== Whole-cell proteome of a human induced pluripotent stem cell line [1-479 of 3353] ==

Human induced pluripotent stem cells, which are adult cells reprogrammed to an embryonic-like state able to give rise to any cell type of the body, were lysed and digested with trypsin. The peptides were analysed in long single-shot runs, repeated three times, on a two-metre monolithic silica column, without fractionating the sample beforehand. Protein amounts here are estimated from spectral counts.

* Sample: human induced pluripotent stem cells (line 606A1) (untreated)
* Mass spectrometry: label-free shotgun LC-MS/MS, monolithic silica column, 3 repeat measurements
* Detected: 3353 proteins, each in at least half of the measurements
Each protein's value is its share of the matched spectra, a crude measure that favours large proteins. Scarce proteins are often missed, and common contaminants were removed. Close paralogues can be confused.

Filamin-A (FLNA): 0.65%; Actin, cytoplasmic 1 (ACTB): 0.64%; Heat shock protein HSP 90-beta (HSP90AB1): 0.63%; Tubulin beta chain (TUBB): 0.62%; DNA-dependent protein kinase catalytic subunit (PRKDC): 0.62%; Fatty acid synthase (FASN): 0.55%; Elongation factor 2 (EEF2): 0.54%; Alpha-enolase (ENO1): 0.5%; Clathrin heavy chain 1 (CLTC): 0.46%; 60 kDa heat shock protein, mitochondrial (HSPD1): 0.45%; Myosin-10 (MYH10): 0.42%; Cytoplasmic dynein 1 heavy chain 1 (DYNC1H1): 0.42%; Tubulin alpha-1B chain (TUBA1B): 0.39%; Spectrin alpha chain, non-erythrocytic 1 (SPTAN1): 0.38%; Heat shock cognate 71 kDa protein (HSPA8): 0.37%; Heterogeneous nuclear ribonucleoprotein K (HNRNPK): 0.33%; Myosin-9 (MYH9): 0.33%; Spectrin beta chain, non-erythrocytic 1 (SPTBN1): 0.33%; Leucine-rich PPR motif-containing protein, mitochondrial (LRPPRC): 0.31%; X-ray repair cross-complementing protein 5 (XRCC5): 0.29%; Transitional endoplasmic reticulum ATPase (VCP): 0.29%; Protein disulfide-isomerase A3 (PDIA3): 0.28%; Elongation factor 1-alpha 1 (EEF1A1): 0.27%; Heat shock protein HSP 90-alpha (HSP90AA1): 0.27%.
Filamin-B (FLNB): 0.27%; U5 small nuclear ribonucleoprotein 200 kDa helicase (SNRNP200): 0.27%; ATP-dependent RNA helicase A (DHX9): 0.26%; Glyceraldehyde-3-phosphate dehydrogenase (GAPDH): 0.26%; X-ray repair cross-complementing protein 6 (XRCC6): 0.25%; Poly [ADP-ribose] polymerase 1 (PARP1): 0.25%; Pyruvate kinase PKM (PKM): 0.24%; Calreticulin (CALR): 0.24%; Endoplasmin (HSP90B1): 0.23%; Nucleolin (NCL): 0.23%; Alpha-actinin-4 (ACTN4): 0.23%; Ubiquitin-like modifier-activating enzyme 1 (UBA1): 0.23%; Fructose-bisphosphate aldolase A (ALDOA): 0.22%; ATP synthase F(1) complex subunit alpha, mitochondrial (ATP5F1A): 0.22%; Endoplasmic reticulum chaperone BiP (HSPA5): 0.22%; Neutral alpha-glucosidase AB (GANAB): 0.22%; Pre-mRNA-processing-splicing factor 8 (PRPF8): 0.22%; Transketolase (TKT): 0.21%; Histone H4 (H4C1): 0.21%; Serpin H1 (SERPINH1): 0.21%; Polypyrimidine tract-binding protein 1 (PTBP1): 0.21%; ATP synthase F(1) complex subunit beta, mitochondrial (ATP5F1B): 0.21%; Vinculin (VCL): 0.2%; Exportin-2 (CSE1L): 0.2%.
Protein SET (SET): 0.2%; Histone H3.1 (H3C1): 0.2%; Interleukin enhancer-binding factor 3 (ILF3): 0.2%; Nuclear autoantigenic sperm protein (NASP): 0.2%; Stalled ribosome sensor GCN1 (GCN1): 0.2%; Protein disulfide-isomerase A6 (PDIA6): 0.19%; Cullin-associated NEDD8-dissociated protein 1 (CAND1): 0.19%; Heterogeneous nuclear ribonucleoprotein U (HNRNPU): 0.19%; Stress-70 protein, mitochondrial (HSPA9): 0.19%; DNA topoisomerase 2-alpha (TOP2A): 0.19%; Transcription intermediary factor 1-beta (TRIM28): 0.19%; Heterogeneous nuclear ribonucleoproteins A2/B1 (HNRNPA2B1): 0.18%; Heat shock 70 kDa protein 4 (HSPA4): 0.18%; Rab GDP dissociation inhibitor beta (GDI2): 0.18%; Matrin-3 (MATR3): 0.18%; T-complex protein 1 subunit theta (CCT8): 0.18%; Heterogeneous nuclear ribonucleoprotein A1 (HNRNPA1): 0.18%; General transcription factor II-I (GTF2I): 0.18%; Importin subunit beta-1 (KPNB1): 0.18%; Keratin, type II cytoskeletal 8 (KRT8): 0.17%; Peptidyl-prolyl cis-trans isomerase A (PPIA): 0.17%; Interleukin enhancer-binding factor 2 (ILF2): 0.17%; Peroxiredoxin-1 (PRDX1): 0.17%; Triosephosphate isomerase (TPI1): 0.17%.
Bifunctional glutamate/proline--tRNA ligase (EPRS1): 0.17%; UTP--glucose-1-phosphate uridylyltransferase (UGP2): 0.17%; Midasin (MDN1): 0.17%; T-complex protein 1 subunit alpha (TCP1): 0.17%; Dihydropyrimidinase-related protein 3 (DPYSL3): 0.17%; D-3-phosphoglycerate dehydrogenase (PHGDH): 0.17%; Exportin-1 (XPO1): 0.17%; LINE-1 type transposase domain-containing protein 1 (L1TD1): 0.16%; Lamin-B1 (LMNB1): 0.16%; Protein disulfide-isomerase A4 (PDIA4): 0.16%; Staphylococcal nuclease domain-containing protein 1 (SND1): 0.16%; Probable ATP-dependent RNA helicase DDX17 (DDX17): 0.16%; T-complex protein 1 subunit eta (CCT7): 0.16%; Small ribosomal subunit protein eS4, X isoform (RPS4X): 0.16%; Small ribosomal subunit protein RACK1 (RACK1): 0.16%; Importin subunit alpha-1 (KPNA2): 0.16%; Heterogeneous nuclear ribonucleoprotein M (HNRNPM): 0.16%; Large ribosomal subunit protein uL4 (RPL4): 0.16%; Alpha-aminoadipic semialdehyde synthase, mitochondrial (AASS): 0.16%; Splicing factor 3B subunit 1 (SF3B1): 0.16%; Nuclear mitotic apparatus protein 1 (NUMA1): 0.15%; Nucleolar RNA helicase 2 (DDX21): 0.15%; Elongation factor 1-gamma (EEF1G): 0.15%; Ezrin (EZR): 0.15%.
Non-selective voltage-gated ion channel VDAC1 (VDAC1): 0.15%; Serine/arginine-rich splicing factor 1 (SRSF1): 0.15%; Heterogeneous nuclear ribonucleoproteins C1/C2 (HNRNPC): 0.15%; DNA (cytosine-5)-methyltransferase 3B (DNMT3B): 0.15%; Nucleophosmin (NPM1): 0.15%; C-1-tetrahydrofolate synthase, cytoplasmic (MTHFD1): 0.15%; DNA replication licensing factor MCM4 (MCM4): 0.15%; Complement component 1 Q subcomponent-binding protein, mitochondrial (C1QBP): 0.15%; Small ribosomal subunit protein uS3 (RPS3): 0.15%; E3 SUMO-protein ligase RanBP2 (RANBP2): 0.15%; Isoleucine--tRNA ligase, cytoplasmic (IARS1): 0.15%; T-complex protein 1 subunit beta (CCT2): 0.15%; Bifunctional purine biosynthesis protein ATIC (ATIC): 0.15%; Phosphoglycerate kinase 1 (PGK1): 0.14%; DNA replication licensing factor MCM3 (MCM3): 0.14%; Malate dehydrogenase, mitochondrial (MDH2): 0.14%; Eukaryotic initiation factor 4A-I (EIF4A1): 0.14%; Spliceosome RNA helicase DDX39B (DDX39B): 0.14%; DNA replication licensing factor MCM7 (MCM7): 0.14%; Heterogeneous nuclear ribonucleoprotein H (HNRNPH1): 0.14%; Splicing factor 3B subunit 3 (SF3B3): 0.14%; L-lactate dehydrogenase B chain (LDHB): 0.14%; T-complex protein 1 subunit zeta (CCT6A): 0.14%; Nucleoprotein TPR (TPR): 0.14%.
Heterogeneous nuclear ribonucleoprotein L (HNRNPL): 0.14%; Small ribosomal subunit protein uS2 (RPSA): 0.14%; Phosphoglycerate mutase 1 (PGAM1): 0.13%; Large ribosomal subunit protein uL10 (RPLP0): 0.13%; Multifunctional protein CAD (CAD): 0.13%; Catenin alpha-1 (CTNNA1): 0.13%; Serine hydroxymethyltransferase, mitochondrial (SHMT2): 0.13%; T-complex protein 1 subunit delta (CCT4): 0.13%; Ras GTPase-activating-like protein IQGAP1 (IQGAP1): 0.13%; ATP-dependent RNA helicase DDX3X (DDX3X): 0.13%; ATP-dependent RNA helicase DHX15 (DHX15): 0.13%; L-lactate dehydrogenase A chain (LDHA): 0.13%; FACT complex subunit SPT16 (SUPT16H): 0.13%; Cofilin-1 (CFL1): 0.13%; 14-3-3 protein epsilon (YWHAE): 0.13%; T-complex protein 1 subunit gamma (CCT3): 0.13%; Talin-1 (TLN1): 0.13%; T-complex protein 1 subunit epsilon (CCT5): 0.13%; Bifunctional phosphoribosylaminoimidazole carboxylase/phosphoribosylaminoimidazole succinocarboxamide synthetase (PAICS): 0.13%; DNA replication licensing factor MCM2 (MCM2): 0.13%; Trifunctional purine biosynthetic protein adenosine-3 (GART): 0.13%; Protein disulfide-isomerase (P4HB): 0.13%; Dihydropyrimidinase-related protein 2 (DPYSL2): 0.13%; Prohibitin 1 (PHB1): 0.13%.
Alanine--tRNA ligase, cytoplasmic (AARS1): 0.12%; Peroxisomal multifunctional enzyme type 2 (HSD17B4): 0.12%; Plectin (PLEC): 0.12%; Glutathione S-transferase P (GSTP1): 0.12%; Poly(rC)-binding protein 1 (PCBP1): 0.12%; Heterogeneous nuclear ribonucleoprotein R (HNRNPR): 0.12%; Insulin-like growth factor 2 mRNA-binding protein 3 (IGF2BP3): 0.12%; DNA replication licensing factor MCM6 (MCM6): 0.12%; ATP-dependent RNA helicase DDX1 (DDX1): 0.12%; Threonine--tRNA ligase 1, cytoplasmic (TARS1): 0.12%; Lupus La protein (SSB): 0.12%; Dolichyl-diphosphooligosaccharide--protein glycosyltransferase subunit 1 (RPN1): 0.12%; DNA repair nuclease/redox regulator APEX1 (APEX1): 0.12%; E3 ubiquitin-protein ligase HUWE1 (HUWE1): 0.12%; 116 kDa U5 small nuclear ribonucleoprotein component (EFTUD2): 0.12%; Large ribosomal subunit protein eL6 (RPL6): 0.12%; E3 ubiquitin-protein ligase UBR4 (UBR4): 0.12%; FACT complex subunit SSRP1 (SSRP1): 0.12%; Histone H2B type 1-J (H2BC11): 0.12%; Large ribosomal subunit protein eL8 (RPL7A): 0.12%; DNA mismatch repair protein Msh2 (MSH2): 0.12%; Sodium/potassium-transporting ATPase subunit alpha-1 (ATP1A1): 0.12%; Protein RCC2 (RCC2): 0.12%; Importin-5 (IPO5): 0.12%.
PC4 and SFRS1-interacting protein (PSIP1): 0.12%; Proliferation-associated protein 2G4 (PA2G4): 0.12%; Keratin, type I cytoskeletal 18 (KRT18): 0.12%; Leucine--tRNA ligase, cytoplasmic (LARS1): 0.12%; Heat shock 70 kDa protein 1A (HSPA1A): 0.12%; 6-phosphogluconate dehydrogenase, decarboxylating (PGD): 0.11%; Alpha-actinin-1 (ACTN1): 0.11%; Hypoxia up-regulated protein 1 (HYOU1): 0.11%; Plastin-3 (PLS3): 0.11%; Fascin (FSCN1): 0.11%; 26S proteasome non-ATPase regulatory subunit 2 (PSMD2): 0.11%; 14-3-3 protein zeta/delta (YWHAZ): 0.11%; Tyrosine--tRNA ligase, cytoplasmic (YARS1): 0.11%; Calnexin (CANX): 0.11%; Histone H2A type 1-B/E (H2AC4): 0.11%; HEAT repeat-containing protein 1 (HEATR1): 0.11%; Elongation factor Tu, mitochondrial (TUFM): 0.11%; Nuclear pore complex protein Nup205 (NUP205): 0.11%; DNA damage-binding protein 1 (DDB1): 0.11%; Peroxiredoxin-6 (PRDX6): 0.11%; Splicing factor 3A subunit 1 (SF3A1): 0.11%; Non-selective voltage-gated ion channel VDAC2 (VDAC2): 0.11%; Protein RRP5 homolog (PDCD11): 0.11%; Hexokinase-1 (HK1): 0.1%.
Coatomer subunit alpha (COPA): 0.1%; Heat shock protein 105 kDa (HSPH1): 0.1%; Eukaryotic translation initiation factor 4 gamma 1 (EIF4G1): 0.1%; Myb-binding protein 1A (MYBBP1A): 0.1%; DNA mismatch repair protein Msh6 (MSH6): 0.1%; ATP-citrate synthase (ACLY): 0.1%; Small ribosomal subunit protein uS5 (RPS2): 0.1%; Probable ATP-dependent RNA helicase DDX5 (DDX5): 0.1%; Adenosylhomocysteinase (AHCY): 0.1%; Serine/threonine-protein phosphatase PP1-alpha catalytic subunit (PPP1CA): 0.1%; Heterogeneous nuclear ribonucleoprotein Q (SYNCRIP): 0.1%; Heterogeneous nuclear ribonucleoprotein A3 (HNRNPA3): 0.1%; Profilin-1 (PFN1): 0.1%; Dolichyl-diphosphooligosaccharide--protein glycosyltransferase subunit 2 (RPN2): 0.1%; Annexin A5 (ANXA5): 0.1%; Glucose-6-phosphate isomerase (GPI): 0.099%; High mobility group protein B1 (HMGB1): 0.099%; WD repeat-containing protein 1 (WDR1): 0.099%; Cytosolic non-specific dipeptidase (CNDP2): 0.098%; Small ribosomal subunit protein eS8 (RPS8): 0.098%; GTP-binding nuclear protein Ran (RAN): 0.097%; Heterogeneous nuclear ribonucleoprotein D0 (HNRNPD): 0.096%; Parkinson disease protein 7 (PARK7): 0.096%; Creatine kinase B-type (CKB): 0.096%.
Inosine-5'-monophosphate dehydrogenase 2 (IMPDH2): 0.096%; SERPINE1 mRNA-binding protein 1 (SERBP1): 0.095%; GMP synthase [glutamine-hydrolyzing] (GMPS): 0.095%; Insulin-like growth factor 2 mRNA-binding protein 1 (IGF2BP1): 0.095%; Serine/threonine-protein phosphatase 2A 65 kDa regulatory subunit A alpha isoform (PPP2R1A): 0.094%; Microtubule-actin cross-linking factor 1, isoforms 1/2/3/4/5 (MACF1): 0.094%; BOS complex subunit NOMO2 (NOMO2): 0.094%; Methionine--tRNA ligase, cytoplasmic (MARS1): 0.093%; Puromycin-sensitive aminopeptidase (NPEPPS): 0.093%; Chromodomain-helicase-DNA-binding protein 4 (CHD4): 0.093%; Eukaryotic translation initiation factor 3 subunit B (EIF3B): 0.093%; Polypyrimidine tract-binding protein 2 (PTBP2): 0.093%; Protein lin-28 homolog A (LIN28A): 0.093%; Polyadenylate-binding protein 1 (PABPC1): 0.092%; Far upstream element-binding protein 2 (KHSRP): 0.092%; Isocitrate dehydrogenase [NADP] cytoplasmic (IDH1): 0.092%; AP-2 complex subunit beta (AP2B1): 0.091%; Nuclear pore complex protein Nup155 (NUP155): 0.091%; Histone H1.5 (H1-5): 0.091%; SWI/SNF-related matrix-associated actin-dependent regulator of chromatin subfamily A member 5 (SMARCA5): 0.091%; Tropomyosin alpha-1 chain (TPM1): 0.091%; Stress-induced-phosphoprotein 1 (STIP1): 0.091%; DNA replication licensing factor MCM5 (MCM5): 0.091%; Peptidyl-prolyl cis-trans isomerase FKBP4 (FKBP4): 0.091%.
Eukaryotic translation initiation factor 5A-1 (EIF5A): 0.09%; Phosphatidylethanolamine-binding protein 1 (PEBP1): 0.09%; Chloride intracellular channel protein 4 (CLIC4): 0.09%; Cytoskeleton-associated protein 5 (CKAP5): 0.09%; Eukaryotic translation initiation factor 3 subunit A (EIF3A): 0.09%; Tight junction protein 1 (TJP1): 0.09%; DNA topoisomerase 2-beta (TOP2B): 0.09%; Proteasome adapter and scaffold protein ECM29 (ECPAS): 0.089%; RNA cytidine acetyltransferase (NAT10): 0.088%; Pre-mRNA-processing factor 19 (PRPF19): 0.088%; Double-stranded RNA-specific adenosine deaminase (ADAR): 0.088%; Microtubule-associated protein 4 (MAP4): 0.088%; Prohibitin-2 (PHB2): 0.088%; ADP/ATP translocase 2 (SLC25A5): 0.087%; ATP-dependent RNA helicase DDX18 (DDX18): 0.087%; Large ribosomal subunit protein uL30 (RPL7): 0.087%; Aspartate aminotransferase, mitochondrial (GOT2): 0.087%; Ribosome-binding protein 1 (RRBP1): 0.087%; Splicing factor, proline- and glutamine-rich (SFPQ): 0.087%; Aldo-keto reductase family 1 member B1 (AKR1B1): 0.086%; Arginine--tRNA ligase, cytoplasmic (RARS1): 0.086%; E3 ubiquitin-protein ligase TRIM71 (TRIM71): 0.085%; 26S proteasome non-ATPase regulatory subunit 1 (PSMD1): 0.085%; Cell cycle and apoptosis regulator protein 2 (CCAR2): 0.085%.
Heterogeneous nuclear ribonucleoprotein U-like protein 2 (HNRNPUL2): 0.085%; Eukaryotic translation initiation factor 3 subunit L (EIF3L): 0.085%; Peroxiredoxin-2 (PRDX2): 0.085%; Lamina-associated polypeptide 2, isoform alpha (TMPO): 0.085%; Coatomer subunit gamma-2 (COPG2): 0.084%; Proliferation marker protein Ki-67 (MKI67): 0.084%; Small ribosomal subunit protein uS4 (RPS9): 0.084%; Drebrin (DBN1): 0.084%; Phosphoserine aminotransferase (PSAT1): 0.083%; UDP-glucose 6-dehydrogenase (UGDH): 0.082%; Keratin, type I cytoskeletal 19 (KRT19): 0.082%; RuvB-like 2 (RUVBL2): 0.082%; Electrogenic aspartate/glutamate antiporter SLC25A13, mitochondrial (SLC25A13): 0.082%; Structural maintenance of chromosomes protein 3 (SMC3): 0.082%; SWI/SNF complex subunit SMARCC1 (SMARCC1): 0.081%; Nucleolar protein 56 (NOP56): 0.081%; UDP-glucose:glycoprotein glucosyltransferase 1 (UGGT1): 0.08%; High mobility group protein HMG-I/HMG-Y (HMGA1): 0.08%; Importin-7 (IPO7): 0.08%; Aconitate hydratase, mitochondrial (ACO2): 0.08%; Annexin A6 (ANXA6): 0.08%; Prothymosin alpha (PTMA): 0.08%; Valine--tRNA ligase (VARS1): 0.079%; Protein arginine N-methyltransferase 1 (PRMT1): 0.079%.
Small ribosomal subunit protein eS1 (RPS3A): 0.079%; Telomere-associated protein RIF1 (RIF1): 0.079%; Transforming protein RhoA (RHOA): 0.079%; Far upstream element-binding protein 1 (FUBP1): 0.079%; Aspartate--tRNA ligase, cytoplasmic (DARS1): 0.078%; RNA-binding motif protein, X chromosome (RBMX): 0.078%; RuvB-like 1 (RUVBL1): 0.078%; Heterogeneous nuclear ribonucleoprotein F (HNRNPF): 0.077%; Small ribosomal subunit protein uS7 (RPS5): 0.077%; Adenylyl cyclase-associated protein 1 (CAP1): 0.077%; Serine/arginine repetitive matrix protein 2 (SRRM2): 0.077%; Nuclear pore complex protein Nup93 (NUP93): 0.077%; Guanine nucleotide-binding protein G(i) subunit alpha-2 (GNAI2): 0.076%; Glycine--tRNA ligase (GARS1): 0.076%; Serine-threonine kinase receptor-associated protein (STRAP): 0.076%; Glutamine--tRNA ligase (QARS1): 0.076%; Annexin A2 (ANXA2): 0.076%; Delta-1-pyrroline-5-carboxylate synthase (ALDH18A1): 0.075%; Transportin-1 (TNPO1): 0.075%; Small ribosomal subunit protein uS17 (RPS11): 0.075%; Dynamin-1-like protein (DNM1L): 0.075%; Ubiquitin carboxyl-terminal hydrolase 5 (USP5): 0.074%; Eukaryotic translation initiation factor 2 subunit 3 (EIF2S3): 0.074%; Large ribosomal subunit protein P2 (RPLP2): 0.074%.
26S proteasome non-ATPase regulatory subunit 11 (PSMD11): 0.074%; Ubiquitin carboxyl-terminal hydrolase 9X (USP9X): 0.074%; Small ribosomal subunit protein eS17 (RPS17): 0.073%; Eukaryotic translation initiation factor 3 subunit E (EIF3E): 0.073%; Small ribosomal subunit protein eS7 (RPS7): 0.073%; Amino acid transporter heavy chain SLC3A2 (SLC3A2): 0.073%; Cathepsin D (CTSD): 0.073%; Large ribosomal subunit protein uL1 (RPL10A): 0.072%; Nucleolar protein 58 (NOP58): 0.072%; Heat shock protein 75 kDa, mitochondrial (TRAP1): 0.072%; Large ribosomal subunit protein uL6 (RPL9): 0.072%; Peroxiredoxin-4 (PRDX4): 0.072%; 26S proteasome regulatory subunit 7 (PSMC2): 0.071%; Large ribosomal subunit protein uL13 (RPL13A): 0.071%; Calponin-3 (CNN3): 0.071%; Proteasome subunit alpha type-7 (PSMA7): 0.071%; MICOS complex subunit MIC60 (IMMT): 0.071%; Trifunctional enzyme subunit alpha, mitochondrial (HADHA): 0.07%; Phosphoribosylformylglycinamidine synthase (PFAS): 0.07%; Cytochrome b-c1 complex subunit 1, mitochondrial (UQCRC1): 0.07%; Vigilin (HDLBP): 0.07%; Splicing factor 3B subunit 2 (SF3B2): 0.07%; Histone-binding protein RBBP4 (RBBP4): 0.07%; Eukaryotic initiation factor 4A-III (EIF4A3): 0.07%.
Small nuclear ribonucleoprotein Sm D2 (SNRPD2): 0.07%; Ras-related protein Rab-7a (RAB7A): 0.069%; ATP synthase peripheral stalk subunit OSCP, mitochondrial (ATP5PO): 0.069%; Cytoskeleton-associated protein 4 (CKAP4): 0.069%; Dolichyl-diphosphooligosaccharide--protein glycosyltransferase 48 kDa subunit (DDOST): 0.069%; Elongation factor 1-delta (EEF1D): 0.069%; Large ribosomal subunit protein uL11 (RPL12): 0.069%; Moesin (MSN): 0.068%; RRP12-like protein (RRP12): 0.068%; Acidic leucine-rich nuclear phosphoprotein 32 family member A (ANP32A): 0.068%; Dipeptidyl peptidase 1 (CTSC): 0.068%; Sarcoplasmic/endoplasmic reticulum calcium ATPase 2 (ATP2A2): 0.068%; Golgi apparatus protein 1 (GLG1): 0.067%; Citrate synthase, mitochondrial (CS): 0.067%; Kinesin-like protein KIF11 (KIF11): 0.067%; Large ribosomal subunit protein eL15 (RPL15): 0.067%; Cold shock domain-containing protein E1 (CSDE1): 0.067%; Poly(U)-binding-splicing factor PUF60 (PUF60): 0.067%; Catenin delta-1 (CTNND1): 0.067%; Lamin-B2 (LMNB2): 0.067%; Asparagine--tRNA ligase, cytoplasmic (NARS1): 0.066%; Tubulin--tyrosine ligase-like protein 12 (TTLL12): 0.066%; Heterogeneous nuclear ribonucleoprotein U-like protein 1 (HNRNPUL1): 0.066%; Alpha-aminoadipic semialdehyde dehydrogenase (ALDH7A1): 0.066%.
Malate dehydrogenase, cytoplasmic (MDH1): 0.066%; 14-3-3 protein theta (YWHAQ): 0.066%; Peroxiredoxin-5, mitochondrial (PRDX5): 0.066%; Aldo-keto reductase family 1 member A1 (AKR1A1): 0.066%; Large ribosomal subunit protein P1 (RPLP1): 0.065%; Ran GTPase-activating protein 1 (RANGAP1): 0.065%; Squalene synthase (FDFT1): 0.065%; Large ribosomal subunit protein uL3 (RPL3): 0.065%; Extended synaptotagmin-1 (ESYT1): 0.065%; Cleavage and polyadenylation specificity factor subunit 5 (NUDT21): 0.065%; Endoplasmic reticulum resident protein 29 (ERP29): 0.064%; Apoptosis inhibitor 5 (API5): 0.064%; RNA-binding protein 4 (RBM4): 0.063%; Replication protein A 70 kDa DNA-binding subunit (RPA1): 0.063%; Serpin B9 (SERPINB9): 0.063%; Nucleoside diphosphate kinase B (NME2): 0.063%; Membrane-associated progesterone receptor component 1 (PGRMC1): 0.063%; Ubiquitin carboxyl-terminal hydrolase 7 (USP7): 0.063%; Ribosomal L1 domain-containing protein 1 (RSL1D1): 0.063%; 26S proteasome regulatory subunit 4 (PSMC1): 0.063%; Kinectin (KTN1): 0.063%; Isocitrate dehydrogenase [NADP], mitochondrial (IDH2): 0.063%; Core histone macro-H2A.1 (MACROH2A1): 0.062%; Ubiquitin carboxyl-terminal hydrolase isozyme L1 (UCHL1): 0.062%.
Signal recognition particle subunit SRP72 (SRP72): 0.062%; Tripeptidyl-peptidase 2 (TPP2): 0.062%; Exportin-5 (XPO5): 0.062%; Vacuolar protein sorting-associated protein 35 (VPS35): 0.062%; Hexokinase-2 (HK2): 0.062%; SWI/SNF-related matrix-associated actin-dependent regulator of chromatin subfamily A member 4 (SMARCA4): 0.062%; Leucine-rich repeat-containing protein 47 (LRRC47): 0.061%; Adenylate kinase 2, mitochondrial (AK2): 0.061%; Eukaryotic translation initiation factor 5B (EIF5B): 0.061%; General vesicular transport factor p115 (USO1): 0.061%; eIF5-mimic protein 2 (BZW1): 0.061%; Stomatin-like protein 2, mitochondrial (STOML2): 0.061%; ADP-ribosylation factor 4 (ARF4): 0.061%; Cytochrome P450 2S1 (CYP2S1): 0.061%; 14-3-3 protein beta/alpha (YWHAB): 0.061%; Lon protease homolog, mitochondrial (LONP1): 0.061%; RNA transcription, translation and transport factor protein (RTRAF): 0.061%; Chloride intracellular channel protein 1 (CLIC1): 0.06%; SUMO-activating enzyme subunit 2 (UBA2): 0.06%; NADH dehydrogenase [ubiquinone] iron-sulfur protein 3, mitochondrial (NDUFS3): 0.06%; Programmed cell death 6-interacting protein (PDCD6IP): 0.06%; Ribonucleoside-diphosphate reductase large subunit (RRM1): 0.06%; Prosaposin (PSAP): 0.06%; Kinesin-1 heavy chain (KIF5B): 0.06%.
Coatomer subunit beta' (COPB2): 0.06%; Eukaryotic translation initiation factor 3 subunit C (EIF3C): 0.06%; Eukaryotic peptide chain release factor subunit 1 (ETF1): 0.059%; DNA topoisomerase 1 (TOP1): 0.059%; Nuclear pore complex protein Nup133 (NUP133): 0.059%; SUMO-conjugating enzyme UBC9 (UBE2I): 0.059%; Histone H2A.Z (H2AZ1): 0.059%; Scaffold attachment factor B1 (SAFB): 0.059%; Poly(rC)-binding protein 2 (PCBP2): 0.058%; Mitotic checkpoint protein BUB3 (BUB3): 0.058%; Peptidyl-prolyl cis-trans isomerase B (PPIB): 0.058%; Coatomer subunit beta (COPB1): 0.058%; 14-3-3 protein eta (YWHAH): 0.058%; Small ribosomal subunit protein uS9 (RPS16): 0.058%; A-kinase anchor protein 12 (AKAP12): 0.058%; KH domain-containing, RNA-binding, signal transduction-associated protein 1 (KHDRBS1): 0.058%; Probable ATP-dependent RNA helicase DDX6 (DDX6): 0.058%; Leukotriene A-4 hydrolase (LTA4H): 0.058%; U1 small nuclear ribonucleoprotein 70 kDa (SNRNP70): 0.057%; Glycine dehydrogenase (decarboxylating), mitochondrial (GLDC): 0.057%; ATP-binding cassette sub-family E member 1 (ABCE1): 0.057%; Regulator of nonsense transcripts 1 (UPF1): 0.057%; PDZ and LIM domain protein 1 (PDLIM1): 0.057%; Host cell factor 1 (HCFC1): 0.057%.
Acetyl-CoA carboxylase 1 (ACACA): 0.057%; Actin-related protein 3 (ACTR3): 0.057%; Serrate RNA effector molecule homolog (SRRT): 0.057%; Importin-4 (IPO4): 0.057%; Microtubule-associated protein RP/EB family member 1 (MAPRE1): 0.057%; 3-hydroxyacyl-CoA dehydrogenase type-2 (HSD17B10): 0.056%; Histone H1.4 (H1-4): 0.056%; Y-box-binding protein 3 (YBX3): 0.056%; Large ribosomal subunit protein uL18 (RPL5): 0.056%; Adenine phosphoribosyltransferase (APRT): 0.056%; Small ribosomal subunit protein eS10 (RPS10): 0.056%; Ataxin-10 (ATXN10): 0.056%; Proteasome subunit beta type-1 (PSMB1): 0.056%; Nuclear cap-binding protein subunit 1 (NCBP1): 0.056%; RNA-binding protein 14 (RBM14): 0.056%; Calumenin (CALU): 0.056%; Myristoylated alanine-rich C-kinase substrate (MARCKS): 0.056%; 26S proteasome non-ATPase regulatory subunit 13 (PSMD13): 0.056%; 5'-3' exoribonuclease 2 (XRN2): 0.056%; Cell division control protein 42 homolog (CDC42): 0.055%; RNA cytosine C(5)-methyltransferase NSUN2 (NSUN2): 0.055%; Small ribosomal subunit protein eS12 (RPS12): 0.055%; Ubiquitin-conjugating enzyme E2 K (UBE2K): 0.055%; Proteasome subunit alpha type-1 (PSMA1): 0.055%.
Spermine synthase (SMS): 0.055%; Proteasome activator complex subunit 3 (PSME3): 0.055%; Glutamine--fructose-6-phosphate aminotransferase [isomerizing] 1 (GFPT1): 0.055%; Small ribosomal subunit protein uS13 (RPS18): 0.055%; Obg-like ATPase 1 (OLA1): 0.055%; Very-long-chain (3R)-3-hydroxyacyl-CoA dehydratase 3 (HACD3): 0.055%; UV excision repair protein RAD23 homolog B (RAD23B): 0.055%; Heterogeneous nuclear ribonucleoprotein D-like (HNRNPDL): 0.055%; 26S proteasome non-ATPase regulatory subunit 12 (PSMD12): 0.054%; Structural maintenance of chromosomes protein 1A (SMC1A): 0.054%; 26S proteasome regulatory subunit 6B (PSMC4): 0.054%; Nuclear migration protein nudC (NUDC): 0.054%; Importin subunit alpha-4 (KPNA3): 0.054%; Acylamino-acid-releasing enzyme (APEH): 0.054%; Large ribosomal subunit protein uL5 (RPL11): 0.054%; Cystathionine beta-synthase (CBS): 0.054%; Large ribosomal subunit protein eL20 (RPL18A): 0.054%; WD repeat and HMG-box DNA-binding protein 1 (WDHD1): 0.054%; Splicing factor U2AF 65 kDa subunit (U2AF2): 0.054%; TAR DNA-binding protein 43 (TARDBP): 0.054%; Leucine-rich repeat-containing protein 59 (LRRC59): 0.054%; Proteasome subunit alpha type-4 (PSMA4): 0.054%; Non-POU domain-containing octamer-binding protein (NONO): 0.053%.

The most abundant proteins are mainly cytoskeletal ones (filamin-A, actin, tubulins, non-muscle myosins, spectrins), chaperones (HSP90, HSP70, the chaperonin HSP60) and glycolytic enzymes, as expected for rapidly dividing cultured cells. Fatty acid synthase and the DNA repair proteins DNA-PKcs and Ku70/Ku80 also rank high. Values are each protein's share of all spectra, not absolute amounts. The three replicates are repeat runs of a single cell line. Spectral counting tends to favour large proteins, so very large ones such as DNA-PKcs, filamin and dynein heavy chain may rank somewhat higher than their molar amounts would justify.